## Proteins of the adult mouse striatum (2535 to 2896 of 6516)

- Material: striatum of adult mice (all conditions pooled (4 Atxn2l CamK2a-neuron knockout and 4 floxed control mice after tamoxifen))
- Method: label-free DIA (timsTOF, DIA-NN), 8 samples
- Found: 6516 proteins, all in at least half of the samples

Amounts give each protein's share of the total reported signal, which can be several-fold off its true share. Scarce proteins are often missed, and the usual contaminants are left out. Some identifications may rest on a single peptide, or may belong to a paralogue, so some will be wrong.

| rank | gene | protein name | matched species | abundance (ppm) |
| --- | --- | --- | --- | --- |
| 2535 | ATG2B |  |  | 44 |
| 2536 | TCERG1 |  |  | 44 |
| 2537 | ZNF326 |  |  | 44 |
| 2538 | NPL |  |  | 44 |
| 2539 | TRAPPC10 |  |  | 43 |
| 2540 | ZNF512 |  |  | 43 |
| 2541 | KCMF1 |  |  | 43 |
| 2542 | IDE |  |  | 43 |
| 2543 | AIFM3 |  |  | 43 |
| 2544 | NDUFB1 |  |  | 43 |
| 2545 | RAB22A |  |  | 43 |
| 2546 | DDX23 |  |  | 43 |
| 2547 | TRAPPC12 |  |  | 43 |
| 2548 | CACNA1B |  |  | 43 |
| 2549 | GSK3A |  |  | 43 |
| 2550 | SERPINB6 |  |  | 43 |
| 2551 | LAMTOR1 |  |  | 43 |
| 2552 | TMEM63B |  |  | 43 |
| 2553 | CARS1 |  |  | 43 |
| 2554 | PIN4 |  |  | 43 |
| 2555 | VPS11 |  |  | 43 |
| 2556 | HDDC2 |  |  | 43 |
| 2557 | SHISA4 |  |  | 43 |
| 2558 | RTN4 |  |  | 43 |
| 2559 | PMPCB |  |  | 43 |
| 2560 | ATG16L1 |  |  | 43 |
| 2561 | MRPS25 |  |  | 43 |
| 2562 | HNRNPUL2 |  |  | 43 |
| 2563 | PANK4 |  |  | 43 |
| 2564 | BORCS5 |  |  | 43 |
| 2565 | PSME3 |  |  | 43 |
| 2566 | SRRM2 |  |  | 43 |
| 2567 | OSBPL9 |  |  | 43 |
| 2568 | TUBAL3 |  |  | 43 |
| 2569 | CUEDC2 |  |  | 43 |
| 2570 | KIAA1549L | UPF0606 protein KIAA1549L homolog isoform X2 | Odocoileus virginianus | 43 |
| 2571 | UVRAG |  |  | 43 |
| 2572 | APRT |  |  | 43 |
| 2573 | ILK |  |  | 43 |
| 2574 | CPSF6 |  |  | 43 |
| 2575 | NEDD4L |  |  | 43 |
| 2576 | PRDX4 |  |  | 43 |
| 2577 | BCL2L13 |  |  | 43 |
| 2578 | USP4 |  |  | 43 |
| 2579 | RPTOR |  |  | 42 |
| 2580 | CARMIL3 |  |  | 42 |
| 2581 | NMT2 |  |  | 42 |
| 2582 | HSBP1 |  |  | 42 |
| 2583 | GMPPB |  |  | 42 |
| 2584 | TBC1D24 |  |  | 42 |
| 2585 | CNOT1 |  |  | 42 |
| 2586 | EDC3 |  |  | 42 |
| 2587 | ARID1B |  |  | 42 |
| 2588 | HYCC2 |  |  | 42 |
| 2589 | CALD1 |  |  | 42 |
| 2590 | ANKRD29 |  |  | 42 |
| 2591 | METAP1 |  |  | 42 |
| 2592 | TMCC2 |  |  | 42 |
| 2593 | TCP11L1 |  |  | 42 |
| 2594 | MTMR9 |  |  | 42 |
| 2595 | BCAS3 |  |  | 42 |
| 2596 | PLPPR3 |  |  | 42 |
| 2597 | RGS17 |  |  | 42 |
| 2598 | AKT3 |  |  | 42 |
| 2599 | PREX1 |  |  | 42 |
| 2600 | LRRFIP2 |  |  | 42 |
| 2601 | GOLGA3 |  |  | 42 |
| 2602 | CHERP |  |  | 42 |
| 2603 | GATM |  |  | 42 |
| 2604 | SPIRE1 |  |  | 42 |
| 2605 | MAP9 |  |  | 42 |
| 2606 | OSTF1 |  |  | 42 |
| 2607 | SEC24A |  |  | 42 |
| 2608 | PLS1 |  |  | 42 |
| 2609 | NCK1 |  |  | 42 |
| 2610 | FAM91A1 |  |  | 42 |
| 2611 | MARCHF5 |  |  | 42 |
| 2612 | LRRTM1 |  |  | 42 |
| 2613 | EPS15 |  |  | 41 |
| 2614 | CHN2 |  |  | 41 |
| 2615 | ACOT13 |  |  | 41 |
| 2616 | SSBP1 |  |  | 41 |
| 2617 | PPP1R21 |  |  | 41 |
| 2618 | CADM1 |  |  | 41 |
| 2619 | CLPTM1 |  |  | 41 |
| 2620 | KIFBP |  |  | 41 |
| 2621 | EIF4EBP2 |  |  | 41 |
| 2622 | ATP5MK |  |  | 41 |
| 2623 | WASHC4 |  |  | 41 |
| 2624 | PPIH |  |  | 41 |
| 2625 | RIT2 |  |  | 41 |
| 2626 | FLII |  |  | 41 |
| 2627 | HSD17B8 |  |  | 41 |
| 2628 | CFAP36 |  |  | 41 |
| 2629 | JAKMIP2 |  |  | 41 |
| 2630 | FERMT3 |  |  | 41 |
| 2631 | CHMP6 |  |  | 41 |
| 2632 | BLVRB |  |  | 41 |
| 2633 | NRBP2 |  |  | 41 |
| 2634 | ATXN2L |  |  | 41 |
| 2635 | RAB4A |  |  | 41 |
| 2636 | ARMT1 |  |  | 41 |
| 2637 | REPS2 |  |  | 41 |
| 2638 | BAIAP3 |  |  | 41 |
| 2639 | PGBD5 |  |  | 41 |
| 2640 | RPS6KA5 |  |  | 40 |
| 2641 | GNA12 |  |  | 40 |
| 2642 | UGGT1 |  |  | 40 |
| 2643 | SPOCK2 |  |  | 40 |
| 2644 | SMAD2 |  |  | 40 |
| 2645 | GSPT2 |  |  | 40 |
| 2646 | CACNG4 |  |  | 40 |
| 2647 | TOP2B |  |  | 40 |
| 2648 | PI4K2A |  |  | 40 |
| 2649 | PELO |  |  | 40 |
| 2650 | BZW1 |  |  | 40 |
| 2651 | ISCA1 |  |  | 40 |
| 2652 | GUK1 |  |  | 40 |
| 2653 | PPFIA4 |  |  | 40 |
| 2654 | CCDC85A |  |  | 40 |
| 2655 | TRMT5 |  |  | 40 |
| 2656 | SHISA7 |  |  | 40 |
| 2657 | CAT |  |  | 40 |
| 2658 | IPO9 |  |  | 40 |
| 2659 | SNRPB2 |  |  | 40 |
| 2660 | PRKAG1 |  |  | 40 |
| 2661 | PSD |  |  | 40 |
| 2662 | UCHL5 |  |  | 40 |
| 2663 | TRPS1 |  |  | 40 |
| 2664 | PDYN |  |  | 40 |
| 2665 | UPF2 |  |  | 40 |
| 2666 | MIPEP |  |  | 40 |
| 2667 | CYP46A1 |  |  | 40 |
| 2668 | SF3B6 |  |  | 40 |
| 2669 | NT5C1A |  |  | 40 |
| 2670 | UPF3B |  |  | 39 |
| 2671 | CPEB3 |  |  | 39 |
| 2672 | PUM1 |  |  | 39 |
| 2673 | PCSK2 |  |  | 39 |
| 2674 | RANBP9 |  |  | 39 |
| 2675 | CHM |  |  | 39 |
| 2676 | THYN1 |  |  | 39 |
| 2677 | GFM1 |  |  | 39 |
| 2678 | APLP1 |  |  | 39 |
| 2679 | EPB41 |  |  | 39 |
| 2680 | NUP205 |  |  | 39 |
| 2681 | LYPLA1 |  |  | 39 |
| 2682 | DHRS4 |  |  | 39 |
| 2683 | CHGA |  |  | 39 |
| 2684 | MARS1 |  |  | 39 |
| 2685 | SPRED1 |  |  | 39 |
| 2686 | CBARP |  |  | 39 |
| 2687 | TMED2 |  |  | 39 |
| 2688 | SMCHD1 |  |  | 39 |
| 2689 | UQCR11 |  |  | 39 |
| 2690 | DLGAP2 |  |  | 39 |
| 2691 | KCNAB3 |  |  | 39 |
| 2692 | RTF1 |  |  | 39 |
| 2693 | IDI1 |  |  | 39 |
| 2694 | PPIP5K1 |  |  | 39 |
| 2695 | DPM1 |  |  | 39 |
| 2696 | APEH |  |  | 39 |
| 2697 | OS9 |  |  | 39 |
| 2698 | ITPKA |  |  | 39 |
| 2699 | TXNRD1 |  |  | 39 |
| 2700 | PIGT |  |  | 39 |
| 2701 | ARAF |  |  | 39 |
| 2702 | LRPAP1 |  |  | 39 |
| 2703 | NUP107 |  |  | 39 |
| 2704 | RASAL2 |  |  | 39 |
| 2705 | LZTFL1 |  |  | 39 |
| 2706 | BIRC6 |  |  | 38 |
| 2707 | CLCN4 |  |  | 38 |
| 2708 | PITPNM3 |  |  | 38 |
| 2709 | PLEKHA5 |  |  | 38 |
| 2710 | RGS7BP |  |  | 38 |
| 2711 | COBLL1 |  |  | 38 |
| 2712 | ARL6 |  |  | 38 |
| 2713 | MED28 |  |  | 38 |
| 2714 | TSN |  |  | 38 |
| 2715 | OSBPL6 |  |  | 38 |
| 2716 | BEGAIN |  |  | 38 |
| 2717 | CYB5A |  |  | 38 |
| 2718 | PRICKLE2 |  |  | 38 |
| 2719 | VPS33B |  |  | 38 |
| 2720 | EFTUD2 |  |  | 38 |
| 2721 | GGCT |  |  | 38 |
| 2722 | GATD1 |  |  | 38 |
| 2723 | ABCB9 |  |  | 38 |
| 2724 | POLR2A |  |  | 38 |
| 2725 | ATP2C1 |  |  | 38 |
| 2726 | KCTD4 |  |  | 38 |
| 2727 | PIGK |  |  | 38 |
| 2728 | SCN3B |  |  | 38 |
| 2729 | TRIM46 |  |  | 38 |
| 2730 | RCAN1 |  |  | 38 |
| 2731 | POLDIP3 |  |  | 38 |
| 2732 | PPIG |  |  | 38 |
| 2733 | HECTD1 |  |  | 38 |
| 2734 | PDPR |  |  | 38 |
| 2735 | CFAP418 | Cilia- and flagella-associated protein 418 | Canis lupus | 38 |
| 2736 | CELF4 |  |  | 38 |
| 2737 | PARP1 |  |  | 38 |
| 2738 | NUDT9 |  |  | 38 |
| 2739 | RNF114 |  |  | 38 |
| 2740 | TMCO1 |  |  | 38 |
| 2741 | NUDT11 |  |  | 38 |
| 2742 | SQSTM1 |  |  | 38 |
| 2743 | DEK |  |  | 38 |
| 2744 | DDX42 |  |  | 38 |
| 2745 | ANXA3 |  |  | 38 |
| 2746 | GIPC1 |  |  | 38 |
| 2747 | LAMTOR2 |  |  | 38 |
| 2748 | CDK14 |  |  | 38 |
| 2749 | SELENOT |  |  | 38 |
| 2750 | DOCK9 |  |  | 38 |
| 2751 | GOPC |  |  | 38 |
| 2752 | SMAD4 |  |  | 37 |
| 2753 | EEFSEC |  |  | 37 |
| 2754 | DDX46 |  |  | 37 |
| 2755 | C2CD5 |  |  | 37 |
| 2756 | COL4A2 |  |  | 37 |
| 2757 | GOSR1 |  |  | 37 |
| 2758 | PRMT8 |  |  | 37 |
| 2759 | KCNA4 |  |  | 37 |
| 2760 | TENM2 |  |  | 37 |
| 2761 | ARHGEF2 |  |  | 37 |
| 2762 | TIAM1 |  |  | 37 |
| 2763 | TRIQK |  |  | 37 |
| 2764 | AKR7A2 |  |  | 37 |
| 2765 | RAB11FIP2 |  |  | 37 |
| 2766 | SORT1 |  |  | 37 |
| 2767 | MRPL48 |  |  | 37 |
| 2768 | EPHB2 |  |  | 37 |
| 2769 | TTC39C |  |  | 37 |
| 2770 | NRP1 |  |  | 37 |
| 2771 | PLCH2 |  |  | 37 |
| 2772 | RRAS2 |  |  | 37 |
| 2773 | PQBP1 |  |  | 37 |
| 2774 | SNF8 |  |  | 37 |
| 2775 | CNOT3 |  |  | 37 |
| 2776 | RBBP4 |  |  | 37 |
| 2777 | ITGB8 |  |  | 37 |
| 2778 | GCDH |  |  | 37 |
| 2779 | DYNLT1 |  |  | 37 |
| 2780 | RASGRP2 |  |  | 37 |
| 2781 | SMU1 |  |  | 37 |
| 2782 | IK |  |  | 37 |
| 2783 | DSTYK |  |  | 37 |
| 2784 | WDFY3 |  |  | 37 |
| 2785 | ISCA2 |  |  | 37 |
| 2786 | STRN4 |  |  | 37 |
| 2787 | CDC16 |  |  | 37 |
| 2788 | MOG |  |  | 37 |
| 2789 | PLXNA2 |  |  | 36 |
| 2790 | EMC3 |  |  | 36 |
| 2791 | NSG2 |  |  | 36 |
| 2792 | VPS13A |  |  | 36 |
| 2793 | PEX14 |  |  | 36 |
| 2794 | MLST8 |  |  | 36 |
| 2795 | HID1 |  |  | 36 |
| 2796 | PDZD8 |  |  | 36 |
| 2797 | MPC1 |  |  | 36 |
| 2798 | ARID1A |  |  | 36 |
| 2799 | EFR3A |  |  | 36 |
| 2800 | OCIAD1 |  |  | 36 |
| 2801 | TAFA2 |  |  | 36 |
| 2802 | RNF126 |  |  | 36 |
| 2803 | PAK5 |  |  | 36 |
| 2804 | BCKDHB |  |  | 36 |
| 2805 | NSUN2 |  |  | 36 |
| 2806 | FGF12 |  |  | 36 |
| 2807 | CLPB |  |  | 36 |
| 2808 | CDK16 |  |  | 36 |
| 2809 | MRPS23 |  |  | 36 |
| 2810 | BMPR2 |  |  | 36 |
| 2811 | DHRS11 |  |  | 36 |
| 2812 | SUPT5H |  |  | 36 |
| 2813 | MPRIP |  |  | 36 |
| 2814 | PRPF4 |  |  | 36 |
| 2815 | ADCY3 |  |  | 36 |
| 2816 | DRG1 |  |  | 36 |
| 2817 | LMAN2 |  |  | 36 |
| 2818 | SMARCE1 |  |  | 36 |
| 2819 | NUP58 |  |  | 36 |
| 2820 | SPRYD4 |  |  | 36 |
| 2821 | ARHGAP25 |  |  | 36 |
| 2822 | CHMP1A |  |  | 36 |
| 2823 | AKAP9 |  |  | 36 |
| 2824 | ZDHHC9 |  |  | 36 |
| 2825 | TNPO1 |  |  | 36 |
| 2826 | MYLK |  |  | 36 |
| 2827 | TIMM10B |  |  | 36 |
| 2828 | UBR1 |  |  | 36 |
| 2829 | CTPS1 |  |  | 36 |
| 2830 | EMC7 |  |  | 35 |
| 2831 | SPAST |  |  | 35 |
| 2832 | EXOC6B |  |  | 35 |
| 2833 | MTOR |  |  | 35 |
| 2834 | PHKA1 |  |  | 35 |
| 2835 | SEH1L |  |  | 35 |
| 2836 | C18orf25 |  |  | 35 |
| 2837 | ALG5 |  |  | 35 |
| 2838 | CHGB |  |  | 35 |
| 2839 | PIKFYVE |  |  | 35 |
| 2840 | MICALL1 |  |  | 35 |
| 2841 | SPOCK1 |  |  | 35 |
| 2842 | SMC3 |  |  | 35 |
| 2843 | ADNP |  |  | 35 |
| 2844 | RPS6KB1 |  |  | 35 |
| 2845 | CHID1 |  |  | 35 |
| 2846 | TBC1D7 |  |  | 35 |
| 2847 | SRPRA |  |  | 35 |
| 2848 | CES1 |  |  | 35 |
| 2849 | GPSM1 |  |  | 35 |
| 2850 | HSPA13 |  |  | 35 |
| 2851 | CCNY |  |  | 35 |
| 2852 | INF2 |  |  | 35 |
| 2853 | SLC39A10 |  |  | 35 |
| 2854 | ACTL6B |  |  | 35 |
| 2855 | TSG101 |  |  | 35 |
| 2856 | PRPF40A |  |  | 35 |
| 2857 | PRKACB |  |  | 35 |
| 2858 | ZNF638 |  |  | 35 |
| 2859 | YTHDF1 |  |  | 35 |
| 2860 | HCN4 |  |  | 35 |
| 2861 | RASGRF1 |  |  | 35 |
| 2862 | EMC2 |  |  | 35 |
| 2863 | NCSTN |  |  | 35 |
| 2864 | PHLDB1 |  |  | 35 |
| 2865 | PTN |  |  | 35 |
| 2866 | RPRD1A |  |  | 35 |
| 2867 | KALRN |  |  | 35 |
| 2868 | UBASH3B |  |  | 35 |
| 2869 | PNPO |  |  | 34 |
| 2870 | SF3A1 |  |  | 34 |
| 2871 | MAP4K3 |  |  | 34 |
| 2872 | PACSIN3 |  |  | 34 |
| 2873 | GALNT16 |  |  | 34 |
| 2874 | GDAP2 |  |  | 34 |
| 2875 | PITHD1 |  |  | 34 |
| 2876 | SLC44A2 |  |  | 34 |
| 2877 | BBS1 |  |  | 34 |
| 2878 | SFXN2 |  |  | 34 |
| 2879 | HNMT |  |  | 34 |
| 2880 | TMCC1 |  |  | 34 |
| 2881 | VPS13D |  |  | 34 |
| 2882 | GFPT1 |  |  | 34 |
| 2883 | HCCS |  |  | 34 |
| 2884 | RASA1 |  |  | 34 |
| 2885 | SRSF9 |  |  | 34 |
| 2886 | LAMA2 |  |  | 34 |
| 2887 | PPP2R5B |  |  | 34 |
| 2888 | PTPRJ |  |  | 34 |
| 2889 | CA11 |  |  | 34 |
| 2890 | STK26 |  |  | 34 |
| 2891 | KIDINS220 | Kinase D-interacting substrate of 220 kDa | Macaca nemestrina | 34 |
| 2892 | ACOT9 |  |  | 34 |
| 2893 | CSTF3 |  |  | 34 |
| 2894 | PGAM5 |  |  | 34 |
| 2895 | NUP93 |  |  | 34 |
| 2896 | CCDC22 |  |  | 34 |